PBDE 154

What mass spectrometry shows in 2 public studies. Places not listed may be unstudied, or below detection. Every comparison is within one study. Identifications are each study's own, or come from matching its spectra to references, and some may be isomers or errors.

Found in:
- visceral adipose tissue (Homo sapiens) — 1 study
- liver (Homo sapiens) — 1 study
- subcutaneous adipose tissue (Homo sapiens) — 1 study
- blood serum (Homo sapiens) — 1 study